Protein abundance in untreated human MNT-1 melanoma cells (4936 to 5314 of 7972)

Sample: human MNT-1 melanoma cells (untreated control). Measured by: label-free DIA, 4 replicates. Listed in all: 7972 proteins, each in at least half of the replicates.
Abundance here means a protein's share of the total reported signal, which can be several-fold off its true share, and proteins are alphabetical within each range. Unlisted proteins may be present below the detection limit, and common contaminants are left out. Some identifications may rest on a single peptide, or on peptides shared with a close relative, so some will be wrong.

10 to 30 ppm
Gene name	Protein name
ABCB10	ATP-binding cassette sub-family B member 10, mitochondrial
ABHD5	1-acylglycerol-3-phosphate O-acyltransferase ABHD5
ACAD11	Acyl-CoA dehydrogenase family member 11
ACYP2	Acylphosphatase-2
AEBP2	Zinc finger protein AEBP2
AGPAT5	1-acyl-sn-glycerol-3-phosphate acyltransferase epsilon
AKTIP	AKT-interacting protein
ALKBH7	Alpha-ketoglutarate-dependent dioxygenase alkB homolog 7, mitochondrial
ANAPC16	Anaphase-promoting complex subunit 16
ANKIB1	Ankyrin repeat and IBR domain-containing protein 1
ANKMY2	Ankyrin repeat and MYND domain-containing protein 2
ANKRD54	Ankyrin repeat domain-containing protein 54
ANO6	Anoctamin-6
AP1S1	AP-1 complex subunit sigma-1A
AP5B1	AP-5 complex subunit beta-1
AP5S1	AP-5 complex subunit sigma-1
ARHGEF18	Rho guanine nucleotide exchange factor 18
ARL8A	ADP-ribosylation factor-like protein 8A
ARNT	Aryl hydrocarbon receptor nuclear translocator
ATG13	Autophagy-related protein 13
ATP6V0A2	V-type proton ATPase 116 kDa subunit a 2
ATR	Serine/threonine-protein kinase ATR
ATRN	Attractin
ATRX	Transcriptional regulator ATRX
ATXN3	Ataxin-3
AZI2	5-azacytidine-induced protein 2
B3GLCT	Beta-1,3-glucosyltransferase
B4GALT7	Beta-1,4-galactosyltransferase 7
BAD	Bcl2-associated agonist of cell death
BAP1	Ubiquitin carboxyl-terminal hydrolase BAP1
BASP1	Brain acid soluble protein 1
BCKDHA	2-oxoisovalerate dehydrogenase subunit alpha, mitochondrial
BCKDK	Branched-chain alpha-ketoacid dehydrogenase kinase
BCL2L1	Bcl-2-like protein 1
BCR	Breakpoint cluster region protein
BLM	RecQ-like DNA helicase BLM
BLOC1S2	Biogenesis of lysosome-related organelles complex 1 subunit 2
BLOC1S5	Biogenesis of lysosome-related organelles complex 1 subunit 5
BMI1	Polycomb complex protein BMI-1
BRCA1	Breast cancer type 1 susceptibility protein
BRD3	Bromodomain-containing protein 3
BUB1	Mitotic checkpoint serine/threonine-protein kinase BUB1
C1orf198	Uncharacterized protein C1orf198
C1orf50	Uncharacterized protein C1orf50
CAMK1D	Calcium/calmodulin-dependent protein kinase type 1D
CAMK4	Calcium/calmodulin-dependent protein kinase type IV
CBLL1	E3 ubiquitin-protein ligase Hakai
CBX6	Chromobox protein homolog 6
CCDC137	Coiled-coil domain-containing protein 137
CCDC88A	Girdin
CCNYL1	Cyclin-Y-like protein 1
CD58	Lymphocyte function-associated antigen 3
CDC42BPA	Serine/threonine-protein kinase MRCK alpha
CDC42EP1	Cdc42 effector protein 1
CDYL	Chromodomain Y-like protein
CEACAM1	Cell adhesion molecule CEACAM1
CEP44	Centrosomal protein of 44 kDa
CEP78	Centrosomal protein of 78 kDa
CHEK2	Serine/threonine-protein kinase Chk2
CHN1	N-chimaerin
CHST11	Carbohydrate sulfotransferase 11
CIR1	Corepressor interacting with RBPJ 1
CLDND1	Claudin domain-containing protein 1
CLK3	Dual specificity protein kinase CLK3
CLSPN	Claspin
CMC4	Cx9C motif-containing protein 4
CMTR2	Cap-specific mRNA (nucleoside-2'-O-)-methyltransferase 2
CNNM4	Metal transporter CNNM4
CNOT8	CCR4-NOT transcription complex subunit 8
COA4	Cytochrome c oxidase assembly factor 4 homolog, mitochondrial
COQ7	NADPH-dependent 3-demethoxyubiquinone 3-hydroxylase, mitochondrial
COX14	Cytochrome c oxidase assembly protein COX14
COX19	Cytochrome c oxidase assembly protein COX19
CPEB2	Cytoplasmic polyadenylation element-binding protein 2
CRYL1	Lambda-crystallin homolog
CSRP2	Cysteine and glycine-rich protein 2
CTTNBP2NL	CTTNBP2 N-terminal-like protein
CUEDC1	CUE domain-containing protein 1
DCP1B	mRNA-decapping enzyme 1B
DCT	L-dopachrome tautomerase
DDX28	Probable ATP-dependent RNA helicase DDX28
DENND2B	DENN domain-containing protein 2B
DENND4C	DENN domain-containing protein 4C
DIAPH3	Protein diaphanous homolog 3
DICER1	Endoribonuclease Dicer
DIPK1B	Divergent protein kinase domain 1B
DMAC1	Distal membrane-arm assembly complex protein 1
DNAJC17	DnaJ homolog subfamily C member 17
DNER	Delta and Notch-like epidermal growth factor-related receptor
DPH3	Diphthamide biosynthesis protein 3
DRAM2	DNA damage-regulated autophagy modulator protein 2
DRC12	Dynein regulatory complex protein 12
DROSHA	Ribonuclease 3
DYM	Dymeclin
DYNLT1	Dynein light chain Tctex-type 1
EFCAB14	EF-hand calcium-binding domain-containing protein 14
EGFL7	Epidermal growth factor-like protein 7
EI24	Etoposide-induced protein 2.4 homolog
ELOA	Elongin-A
ELP5	Elongator complex protein 5
ELP6	Elongator complex protein 6
EMC10	ER membrane protein complex subunit 10
ESRRA	Steroid hormone receptor ERR1
ESS2	Splicing factor ESS-2 homolog
EYA3	Protein phosphatase EYA3
FBXL12	F-box/LRR-repeat protein 12
FBXL18	F-box/LRR-repeat protein 18
FBXO2	F-box only protein 2
FBXO22	F-box only protein 22
FDX2	Ferredoxin-2, mitochondrial
FER	Tyrosine-protein kinase Fer
FER1L6	Fer-1-like protein 6
FEZ2	Fasciculation and elongation protein zeta-2
FHIP1A	FHF complex subunit HOOK-interacting protein 1A
FOXJ3	Forkhead box protein J3
FTL	Ferritin light chain
FUCA2	Plasma alpha-L-fucosidase
GABPB1	GA-binding protein subunit beta-1
GALNT11	Polypeptide N-acetylgalactosaminyltransferase 11
GAN	Gigaxonin
GCFC2	Intron Large complex component GCFC2
GDE1	Glycerophosphodiester phosphodiesterase 1
GEMIN7	Gem-associated protein 7
GGPS1	Geranylgeranyl pyrophosphate synthase
GIPC2	PDZ domain-containing protein GIPC2
GLCE	D-glucuronyl C5-epimerase
GNPTAB	N-acetylglucosamine-1-phosphotransferase subunits alpha/beta
GPATCH8	G patch domain-containing protein 8
GPN1	GPN-loop GTPase 1
GPSM1	G-protein-signaling modulator 1
GRK6	G protein-coupled receptor kinase 6
GSTCD	Glutathione S-transferase C-terminal domain-containing protein
GTF2H3	General transcription factor IIH subunit 3
GTF2H4	General transcription factor IIH subunit 4
GTPBP3	5-taurinomethyluridine-[tRNA] synthase subunit GTPB3, mitochondrial
GTPBP8	GTP-binding protein 8
GTSE1	G2 and S phase-expressed protein 1
H1-10	Histone H1.10
H1-2	Histone H1.2
HAGHL	Hydroxyacylglutathione hydrolase-like protein
HDAC3	Histone deacetylase 3
HDDC3	Guanosine-3',5'-bis(diphosphate) 3'-pyrophosphohydrolase MESH1
HMBS	Porphobilinogen deaminase
HMGA1	High mobility group protein HMG-I/HMG-Y
HMGCL	Hydroxymethylglutaryl-CoA lyase, mitochondrial
HPS1	BLOC-3 complex member HPS1
HSD17B14	L-fucose dehydrogenase
IFRD2	Interferon-related developmental regulator 2
IGF1R	Insulin-like growth factor 1 receptor
INIP	SOSS complex subunit C
INTS9	Integrator complex subunit 9
IRAK4	Interleukin-1 receptor-associated kinase 4
IRF2BP1	Interferon regulatory factor 2-binding protein 1
ISCA2	Iron-sulfur cluster assembly 2 homolog, mitochondrial
ITGB2/ITGB7	Integrin beta-2
ITGB5	Integrin beta-5
ITPR2	Inositol 1,4,5-trisphosphate-gated calcium channel ITPR2
ITPR3	Inositol 1,4,5-trisphosphate-gated calcium channel ITPR3
ITPRIP	Inositol 1,4,5-trisphosphate receptor-interacting protein
KATNB1	Katanin p80 WD40 repeat-containing subunit B1
KCTD7	BTB/POZ domain-containing protein KCTD7
KIAA2013	Uncharacterized protein KIAA2013
KIF22	Kinesin-like protein KIF22
KIF7	Kinesin-like protein KIF7
KLHL11	Kelch-like protein 11
LAMB1	Laminin subunit beta-1
LAMB2	Laminin subunit beta-2
LAPTM4A	Lysosomal-associated transmembrane protein 4A
LDHAL6B	L-lactate dehydrogenase A-like 6B
LETMD1	LETM1 domain-containing protein 1
LIMD1	LIM domain-containing protein 1
LONP2	Lon protease homolog 2, peroxisomal
LPGAT1	Acyl-CoA:lysophosphatidylglycerol acyltransferase 1
LYSMD1	LysM and putative peptidoglycan-binding domain-containing protein 1
MACO1	Macoilin
MALSU1	Mitochondrial assembly of ribosomal large subunit protein 1
MAN1B1	Endoplasmic reticulum mannosyl-oligosaccharide 1,2-alpha-mannosidase
MANEAL	Glycoprotein endo-alpha-1,2-mannosidase-like protein
MAP2K7	Dual specificity mitogen-activated protein kinase kinase 7
MAPKAP1	Target of rapamycin complex 2 subunit MAPKAP1
MARK4	MAP/microtubule affinity-regulating kinase 4
MCEE	Methylmalonyl-CoA epimerase, mitochondrial
MCOLN1	Mucolipin-1
MEAK7	MTOR-associated protein MEAK7
MED14	Mediator of RNA polymerase II transcription subunit 14
MED29	Mediator of RNA polymerase II transcription subunit 29
MED30	Mediator of RNA polymerase II transcription subunit 30
MED4	Mediator of RNA polymerase II transcription subunit 4
METTL14	N(6)-adenosine-methyltransferase non-catalytic subunit METTL14
MINDY1	Ubiquitin carboxyl-terminal hydrolase MINDY-1
MIOS	GATOR2 complex protein MIOS
MIS12	Protein MIS12 homolog
MKRN1	E3 ubiquitin-protein ligase makorin-1
MLST8	Target of rapamycin complex subunit LST8
MMADHC	Cobalamin trafficking protein CblD
MMTAG2	Multiple myeloma tumor-associated protein 2
MON1B	Vacuolar fusion protein MON1 homolog B
MPV17L2	Mpv17-like protein 2
MSRB2	Methionine-R-sulfoxide reductase B2, mitochondrial
MTARC2	Mitochondrial amidoxime reducing component 2
MTERF3	Transcription termination factor 3, mitochondrial
MTFR1	Mitochondrial fission regulator 1
MTFR1L	Mitochondrial fission regulator 1-like
MTHFR	Methylenetetrahydrofolate reductase (NADPH)
MTMR6	Phosphatidylinositol-3,5-bisphosphate 3-phosphatase MTMR6
MTUS1	Microtubule-associated tumor suppressor 1
MZT1	Mitotic-spindle organizing protein 1
NAA38	N-alpha-acetyltransferase 38, NatC auxiliary subunit
NAB1	NGFI-A-binding protein 1
NABP1	SOSS complex subunit B2
NAT14	Probable N-acetyltransferase 14
NAXD	ATP-dependent (S)-NAD(P)H-hydrate dehydratase
NCKIPSD	NCK-interacting protein with SH3 domain
NDOR1	NADPH-dependent diflavin oxidoreductase 1
NDUFAF1	Complex I intermediate-associated protein 30, mitochondrial
NFKB2	Nuclear factor NF-kappa-B p100 subunit
NOL4L	Nucleolar protein 4-like
NOMO1	BOS complex subunit NOMO1
NOPCHAP1	NOP protein chaperone 1
NOTCH2	Neurogenic locus notch homolog protein 2
NRF1	Nuclear respiratory factor 1
NRGN	Neurogranin
NT5DC2	5'-nucleotidase domain-containing protein 2
NUDT12	NAD-capped RNA hydrolase NUDT12
NUDT14	Uridine diphosphate glucose pyrophosphatase NUDT14
NUDT9	ADP-ribose pyrophosphatase, mitochondrial
ORC1	Origin recognition complex subunit 1
PARP4	Protein mono-ADP-ribosyltransferase PARP4
PDCD4	Programmed cell death protein 4
PDLIM2	PDZ and LIM domain protein 2
PHF10	PHD finger protein 10
PIK3CA	Phosphatidylinositol 4,5-bisphosphate 3-kinase catalytic subunit alpha isoform
PJA2	E3 ubiquitin-protein ligase Praja-2
PMF1	Polyamine-modulated factor 1
POLG2	DNA polymerase subunit gamma-2
POLR2I	DNA-directed RNA polymerase II subunit RPB9
POLR3C	DNA-directed RNA polymerase III subunit RPC3
POLR3D	DNA-directed RNA polymerase III subunit RPC4
POLR3E	DNA-directed RNA polymerase III subunit RPC5
POU2F1	POU domain, class 2, transcription factor 1
PPFIBP2	Liprin-beta-2
PPIL4	Peptidyl-prolyl cis-trans isomerase-like 4
PPP1R12C	Protein phosphatase 1 regulatory subunit 12C
PPP2R3A	Serine/threonine-protein phosphatase 2A regulatory subunit B'' subunit alpha
PPT2	Lysosomal thioesterase PPT2
PRKG1	cGMP-dependent protein kinase 1
PRODH	Proline dehydrogenase 1, mitochondrial
PRPF39	Pre-mRNA-processing factor 39
PRRC2B	Protein PRRC2B
PRXL2B	Prostamide/prostaglandin F synthase
PTAR1	Protein prenyltransferase alpha subunit repeat-containing protein 1
PTPMT1	Phosphatidylglycerophosphatase and protein-tyrosine phosphatase 1
QRSL1	Glutamyl-tRNA(Gln) amidotransferase subunit A, mitochondrial
R3HDM4	R3H domain-containing protein 4
RAB20	Ras-related protein Rab-20
RAB30	Ras-related protein Rab-30
RAB33B	Ras-related protein Rab-33B
RAB3D	Ras-related protein Rab-3D
RAP1GDS1	Rap1 GTPase-GDP dissociation stimulator 1
RAPH1	Ras-associated and pleckstrin homology domains-containing protein 1
RBM6	RNA-binding protein 6
RBM7	RNA-binding protein 7
RBMS2	RNA-binding motif, single-stranded-interacting protein 2
RBMX2	RNA-binding motif protein, X-linked 2
RBSN	Rabenosyn-5
RCBTB1	RCC1 and BTB domain-containing protein 1
RCN3	Reticulocalbin-3
RCOR3	REST corepressor 3
REL	Proto-oncogene c-Rel
RICTOR	Rapamycin-insensitive companion of mTOR
RINT1	RAD50-interacting protein 1
RNASEH1	Ribonuclease H1
RNF7	RING-box protein 2
RNGTT	mRNA-capping enzyme
RPS19BP1	Active regulator of SIRT1
RPS6KB2	Ribosomal protein S6 kinase beta-2
RRN3	RNA polymerase I-specific transcription initiation factor RRN3
SCAMP5	Secretory carrier-associated membrane protein 5
SCFD2	Sec1 family domain-containing protein 2
SCLY	Selenocysteine lyase
SELENOH	Selenoprotein H
SEMA5A	Semaphorin-5A
SEMA6D	Semaphorin-6D
SFT2D3	Vesicle transport protein SFT2C
SGCE	Epsilon-sarcoglycan
SGSH	N-sulphoglucosamine sulphohydrolase
SH2B1	SH2B adapter protein 1
SH3BP4	SH3 domain-binding protein 4
SHFL	Shiftless antiviral inhibitor of ribosomal frameshifting protein
SIRT6	NAD-dependent protein deacylase sirtuin-6
SLC15A4	Solute carrier family 15 member 4
SLC17A5	Sialin
SLC24A4	Sodium/potassium/calcium exchanger 4
SLC25A25	Mitochondrial adenyl nucleotide antiporter SLC25A25
SLC25A32	Solute carrier family 25 member 32
SLC25A52	Mitochondrial nicotinamide adenine dinucleotide transporter SLC25A52
SLC26A2	Sulfate transporter
SLC2A3	Solute carrier family 2, facilitated glucose transporter member 3
SLC30A5	Proton-coupled zinc antiporter SLC30A5
SLC30A6	Zinc transporter 6
SLC37A4	Glucose-6-phosphate exchanger SLC37A4
SLC39A6	Zinc transporter ZIP6
SLC46A3	Lysosomal proton-coupled steroid conjugate and bile acid symporter SLC46A3
SLC52A2	Solute carrier family 52, riboflavin transporter, member 2
SLMAP	Sarcolemmal membrane-associated protein
SMAD4	Mothers against decapentaplegic homolog 4
SMIM20	Small integral membrane protein 20
SMIM26	Small integral membrane protein 26
SMTN	Smoothelin
SNIP1	Smad nuclear-interacting protein 1
SNRNP27	U4/U6.U5 small nuclear ribonucleoprotein 27 kDa protein
SOWAHC	Ankyrin repeat domain-containing protein SOWAHC
SPIN1	Spindlin-1
SPTBN2	Spectrin beta chain, non-erythrocytic 2
SPTLC2	Serine palmitoyltransferase 2
SPTY2D1	Protein SPT2 homolog
SSNA1	Microtubule nucleation factor SSNA1
STEEP1	STING ER exit protein
STMN3	Stathmin-3
STXBP5	Syntaxin-binding protein 5
SYNRG	Synergin gamma
TAB2	TGF-beta-activated kinase 1 and MAP3K7-binding protein 2
TANC1	Protein TANC1
TAOK3	Serine/threonine-protein kinase TAO3
TAPT1	Transmembrane anterior posterior transformation protein 1 homolog
TARBP2	RISC-loading complex subunit TARBP2
TBC1D22A	TBC1 domain family member 22A
TBC1D8B	TBC1 domain family member 8B
TCEAL1	Transcription elongation factor A protein-like 1
TCF25	Ribosome quality control complex subunit TCF25
TDP2	Tyrosyl-DNA phosphodiesterase 2
TEFM	Transcription elongation factor, mitochondrial
TGFB1I1	Transforming growth factor beta-1-induced transcript 1 protein
TJP2	Tight junction protein 2
TK2	Thymidine kinase 2, mitochondrial
TM2D3	TM2 domain-containing protein 3
TMA16	Translation machinery-associated protein 16
TMED8	Protein TMED8
TMEM161B	Transmembrane protein 161B
TMEM184B	Transmembrane protein 184B
TMEM35B	Transmembrane protein 35B
TMLHE	Trimethyllysine dioxygenase, mitochondrial
TMSB4X	Thymosin beta-4
TOM1L2	TOM1-like protein 2
TOR1B	Torsin-1B
TRIM11	E3 ubiquitin-protein ligase TRIM11
TRIM5	Tripartite motif-containing protein 5
TRIM65	E3 ubiquitin-protein ligase TRIM65
TRIT1	tRNA dimethylallyltransferase
TSEN54	tRNA-splicing endonuclease subunit Sen54
TSPYL1	Testis-specific Y-encoded-like protein 1
TTC27	Tetratricopeptide repeat protein 27
TTC33	Tetratricopeptide repeat protein 33
UBIAD1	UbiA prenyltransferase domain-containing protein 1
UBR2	E3 ubiquitin-protein ligase UBR2
UPP1	Uridine phosphorylase 1
USF1	Upstream stimulatory factor 1
UVRAG	UV radiation resistance-associated gene protein
VEZT	Vezatin
VIRMA	Protein virilizer homolog
VRK2	Serine/threonine-protein kinase VRK2
WDR47	WD repeat-containing protein 47
WDR6	tRNA (34-2'-O)-methyltransferase regulator WDR6
WDR83	WD repeat domain-containing protein 83
YIPF6	Protein YIPF6
ZBTB33	Transcriptional regulator Kaiso
ZCCHC8	Zinc finger CCHC domain-containing protein 8
ZDHHC20	Palmitoyltransferase ZDHHC20
ZDHHC5	Palmitoyltransferase ZDHHC5
ZFP36L2	mRNA decay activator protein ZFP36L2
ZFYVE1	Zinc finger FYVE domain-containing protein 1
ZFYVE26	Zinc finger FYVE domain-containing protein 26
ZMAT2	Zinc finger matrin-type protein 2
ZNF148	Zinc finger protein 148
ZNF24	Zinc finger protein 24
ZNF384	Zinc finger protein 384
ZNF503	Zinc finger protein 503
ZNF806	Zinc finger protein 806
ZWILCH	Protein zwilch homolog